GUA1 – GMP synthase [glutamine-hydrolyzing] in Saccharomyces cerevisiae

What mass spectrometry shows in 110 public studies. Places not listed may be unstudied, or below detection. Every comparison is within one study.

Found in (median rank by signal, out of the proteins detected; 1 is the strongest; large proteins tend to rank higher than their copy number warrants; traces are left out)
* cultured cells [no. 190 of 2800 (93 studies, middle half 150 to 310)]
* meiotic cells [no. 380 of 2600 (1 study)]
* colonies [no. 550 of 2500 (1 study)]

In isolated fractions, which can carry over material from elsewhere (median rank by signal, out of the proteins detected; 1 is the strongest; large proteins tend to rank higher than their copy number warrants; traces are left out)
* cultured cells, crude membranes [no. 170 of 3500 (1 study)]
* cultured cells, cytosol [no. 160 of 2600 (1 study)]
* cultured cells, soluble fraction [no. 160 of 2200 (4 studies, 130 to 180)]
* cultured cells, chromatin [no. 340 of 4300 (2 studies, 190 to 490)]
* cultured cells, insoluble fraction [no. 300 of 3000 (2 studies, 230 to 370)]
* cultured cells, polysome fraction F3 [no. 170 of 840 (1 study)]
* cultured cells, polysome fraction F4 [no. 170 of 810 (1 study)]
* cultured cells, polysome fraction F2 (disomes) [no. 180 of 920 (1 study)]
* cultured cells, vacuolar membrane [no. 310 of 2600 (1 study)]
* cultured cells, heavy polysome fraction F5 [no. 160 of 680 (1 study)]
* cultured cells, nucleus [no. 370 of 3400 (2 studies, 280 to 450)]
* cultured cells, 24,000 g pellet [no. 380 of 3400 (1 study)]
* cultured cells, 12,000 g pellet [no. 410 of 3600 (1 study)]
* cultured cells, monosome fraction F1 [no. 220 of 1000 (1 study)]
* cultured cells, pellet fraction (high molecular weight complexes) [no. 220 of 830 (1 study)]
* cultured cells, 3,000 g pellet [no. 500 of 3900 (1 study)]
* cultured cells, 1,000 g pellet [no. 510 of 3900 (1 study)]
* cultured cells, 6,000 g pellet [no. 560 of 4000 (1 study)]
* cultured cells, ribosomes [no. 490 of 1900 (1 study)]
* cultured cells, 78,000 g pellet [no. 600 of 2800 (1 study)]
* cultured cells, mitochondria [no. 800 of 4100 (1 study)]

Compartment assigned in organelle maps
* cytosol [yeast cells]

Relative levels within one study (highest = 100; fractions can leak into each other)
* fractions of cultured cells: whole 100, crude membranes 56, carbonate-washed membranes 25, ER membranes, Rtn1 immunoisolation 9
* fractions of cultured cells: 50 kDa filter retentate 100, 100 kDa filter retentate 97, 30 kDa filter retentate 16
* fractions of cultured cells: cytosol 100, 3,000 g pellet 27, 1,000 g pellet 25, 24,000 g pellet 22, down to 78,000 g pellet 10

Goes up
* nitrogen limitation (C/N 50) vs carbon limitation [Saccharomyces cerevisiae chemostat cultures at dilution rate 0.2 per hour]: 2x (n=2)
* nitrogen limitation (C/N 115) vs carbon limitation [Saccharomyces cerevisiae chemostat cultures at dilution rate 0.2 per hour]: 2.1x (n=2)
* Hsf1 depletion with Msn2/Msn4 deletion vs wild type, at 37 °C for 60 min [Saccharomyces cerevisiae cells]: 1.5x (n=3)
* 2 h recovery vs YPE growth, wild type [Saccharomyces cerevisiae cells]: 1.8x (n=3)
* PMR1 deletion vs wild type [Saccharomyces cerevisiae cells grown on synthetic minimal glucose medium for 24 h]: 1.3x (n=3)
* desiccated and rehydrated soluble fraction vs total lysate [clarified lysate of Saccharomyces cerevisiae BY4742 cells from log-phase culture]: 1.8x (n=3)

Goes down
* tunicamycin (4 h) vs untreated [wild-type Saccharomyces cerevisiae cells grown in SCD medium]: 2.1x (n=4)
* tunicamycin (4 h) vs untreated, in rpn4 deletion cells [wild-type Saccharomyces cerevisiae cells grown in SCD medium]: 1.7x (n=4)
* 37 °C for 60 min vs 25 °C, wild type [Saccharomyces cerevisiae cells]: 1.8x (n=3)
* 8 mM DTT (2 h) vs untreated [whole-cell homogenate of Saccharomyces cerevisiae (strain SSY122) cells grown in SCD medium]: 1.5x (n=3)
* 2 ug/ml tunicamycin (3 h) vs untreated [whole-cell homogenate of Saccharomyces cerevisiae (strain SSY122) cells grown in SCD medium]: 1.8x (n=3)
* ethanol vs glucose as carbon source, wild type [Saccharomyces cerevisiae cells]: 2.2x (n=4)
* prior heat shock vs no heat shock, 1 h glucose starvation [haploid Saccharomyces cerevisiae cells grown in SCD medium]: 1.5x (n=4)

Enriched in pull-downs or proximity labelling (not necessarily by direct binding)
* Pex3-TurboID pull-down vs control without TurboID, both with 100 µM biotin for 3 h [streptavidin pull-downs from Saccharomyces cerevisiae cells overexpressing Pex3 under the TEF1 promoter, grown in YPAD with biotin]: 4.4x (n=3)
* Phb2-FLAG pull-down vs untagged wild-type control, LDS elution [anti-FLAG pull-downs from lysed mitochondria of Saccharomyces cerevisiae]: quantified only in Phb2-FLAG (n=3)

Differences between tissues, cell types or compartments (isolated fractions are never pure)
* pellet vs supernatant fraction, unstressed [high-speed sedimentation fractions of cross-linked lysate of Saccharomyces cerevisiae cells expressing Myc-tagged Tpk3]: 2.2x lower (n=3)
* Elo3-isolated ER membranes vs whole cell lysate [Saccharomyces cerevisiae cells expressing Elo3 bait grown in SCD complete medium]: 3.1x lower (n=3)
* Rtn1-isolated ER membranes vs whole cell lysate [Saccharomyces cerevisiae cells expressing Rtn1 bait grown in SCD complete medium]: 2.9x lower (n=3)

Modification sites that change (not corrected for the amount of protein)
* S124 phosphorylation (P38625): 8 days of starvation vs exponential growth, both untreated [Saccharomyces cerevisiae cells grown in SD medium]: 3.1x higher (n=3)
* S124 phosphorylation (P38625): heat shock vs exponential growth, both untreated [Saccharomyces cerevisiae cells grown in SD medium]: 3.7x higher (n=3)
* S132 phosphorylation (P38625): 8 days of starvation vs exponential growth, both untreated [Saccharomyces cerevisiae cells grown in SD medium]: quantified only in day 8 untreated (n=3)
* S132 phosphorylation (P38625): heat shock vs exponential growth, both untreated [Saccharomyces cerevisiae cells grown in SD medium]: quantified only in heat shock untreated (n=3)